== PF3D7_0201900, Erythrocyte membrane protein 3, Plasmodium falciparum ==

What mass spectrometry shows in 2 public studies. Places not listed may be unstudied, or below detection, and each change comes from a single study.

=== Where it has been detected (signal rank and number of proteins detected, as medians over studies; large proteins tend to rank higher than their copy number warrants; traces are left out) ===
- cultured cells [rank 150 of 4100 (1 study)]
- gametocytes [rank 910 of 4300 (1 study)]
- asexual blood stage (Plasmodium falciparum with Homo sapiens) [rank 1100 of 5900 (1 study)]